**Saccharomyces cerevisiae VRP1 (Verprolin) [P37370]**

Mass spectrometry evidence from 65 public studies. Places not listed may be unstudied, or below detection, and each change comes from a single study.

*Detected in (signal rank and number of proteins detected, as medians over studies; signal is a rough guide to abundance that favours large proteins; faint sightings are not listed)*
* colonies: #970 of 2500 (1 study)
* cultured cells: #1600 of 3500 (55 studies, middle half 1100 to 1900)

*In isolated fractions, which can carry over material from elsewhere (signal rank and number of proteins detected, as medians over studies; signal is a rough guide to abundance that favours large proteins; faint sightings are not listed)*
* cultured cells, 12,000 g pellet: #750 of 3600 (1 study)
* cultured cells, 24,000 g pellet: #780 of 3400 (1 study)
* cultured cells, 1,000 g pellet: #1100 of 3900 (1 study)
* cultured cells, 6,000 g pellet: #1200 of 4000 (1 study)

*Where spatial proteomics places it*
* actin-associated: yeast cells
* actin cytoskeleton: yeast cells

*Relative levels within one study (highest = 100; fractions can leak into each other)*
* fractions of cultured cells: ER membranes, Rtn1 immunoisolation 100, crude membranes 70, whole 48, carbonate-washed membranes 9
* fractions of cultured cells: 50 kDa filter retentate 100, 100 kDa filter retentate 44, 30 kDa filter retentate 43

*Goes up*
* Saccharomyces cerevisiae cells | 37 °C for 60 min vs 25 °C, Hsf1-depleted Msn2/4-deleted cells | 2× (n=3)
* clarified lysate of Saccharomyces cerevisiae BY4742 cells from log-phase culture | desiccated and rehydrated soluble fraction vs total lysate | 1.6× (n=3)
* haploid Saccharomyces cerevisiae cells grown in SCD medium | prior heat shock vs no heat shock, 1 h glucose starvation | 1.5× (n=4)

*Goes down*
* Saccharomyces cerevisiae cells | 42 °C for 60 min vs 25 °C, wild type | quantified only in WT pellet 25C (n=3)
* Saccharomyces cerevisiae cells grown on synthetic minimal glucose medium for 24 h | PMR1 deletion vs wild type | 1.3× (n=3)

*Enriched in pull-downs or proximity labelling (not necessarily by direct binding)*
* streptavidin pull-downs from biotin-labelled Saccharomyces cerevisiae cells treated with rapamycin (200 ng/ml, 30 min) | TurboID-V5-Rts3 vs TurboID-V5-Envy | 2.3× (n=3)
* streptavidin pull-downs from biotin-labelled Saccharomyces cerevisiae cells treated with rapamycin (200 ng/ml, 30 min) | TurboID-V5-Rts3 vs NLS-TurboID-V5-Envy | 2.5× (n=3)
* anti-EWSR1 immunoprecipitates from Saccharomyces cerevisiae cells | EWS::FLI1-expressing cells vs empty plasmid cells, anti-EWSR1 pull-down | 3.7× (n=3)

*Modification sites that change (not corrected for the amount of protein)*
* S519 phosphorylation (P37370): Saccharomyces cerevisiae cells grown in SD medium | 8 days of starvation vs exponential growth, both untreated | 3× higher (n=3)
* S519 phosphorylation (P37370): Saccharomyces cerevisiae cells grown in SD medium | heat shock vs exponential growth, both untreated | 3.5× higher (n=3)
* S522 phosphorylation (P37370): Saccharomyces cerevisiae BY4741 cells | starvation vs exponential growth | 15× lower (n=2)
* S695 phosphorylation (P37370): Saccharomyces cerevisiae cells grown in SD medium | heat shock vs exponential growth, both untreated | 2.4× lower (n=3)
* S703 phosphorylation (P37370): Saccharomyces cerevisiae cells grown in SD medium | 8 days of starvation vs exponential growth, both untreated | 2.3× lower (n=3)
* S703 phosphorylation (P37370): Saccharomyces cerevisiae wild-type cells grown in synthetic dextrose complete medium | nitrogen starvation vs exponential growth, wild type | 2.2× higher (n=6)
* S703 phosphorylation (P37370): Saccharomyces cerevisiae BY4741 cells | starvation vs exponential growth | 20× lower (n=2)
* S709 phosphorylation (P37370): Saccharomyces cerevisiae cells grown in synthetic dextrose complete medium | rim15 deletion vs wild type, both treated with rapamycin for 1 h | 3.3× lower (n=3)
* S709 phosphorylation (P37370): Saccharomyces cerevisiae cells grown in SD medium | 8 days of starvation vs exponential growth, both untreated | 2.5× lower (n=3)
* S709 phosphorylation (P37370): Saccharomyces cerevisiae BY4741 cells | starvation vs exponential growth | quantified only in Exponential (n=2)
* S720 phosphorylation (P37370): Saccharomyces cerevisiae cells grown in synthetic dextrose complete medium | rapamycin for 1 h vs untreated, in npr1 deletion cells | 1.7× lower (n=3)
* S720 phosphorylation (P37370): Saccharomyces cerevisiae BY4741 cells | starvation vs exponential growth | 18× lower (n=2)
* S731 phosphorylation (P37370): Saccharomyces cerevisiae cells grown in synthetic dextrose complete medium | rim15 deletion vs wild type, both treated with rapamycin for 1 h | 2.1× lower (n=3)
* S731 phosphorylation (P37370): Saccharomyces cerevisiae BY4741 cells | starvation vs exponential growth | 3.4× lower (n=2)
* S735 phosphorylation (P37370): Saccharomyces cerevisiae cells grown in SD medium | PKA inhibitor vs untreated, in exponential growth | 3× higher (n=3)
* S735 phosphorylation (P37370): Saccharomyces cerevisiae wild-type cells grown in synthetic dextrose complete medium | nitrogen starvation vs exponential growth, wild type | 2.6× lower (n=6)
* S762 phosphorylation (P37370): Saccharomyces cerevisiae cells grown in SD medium | 8 days of starvation vs exponential growth, both untreated | 4.8× lower (n=3)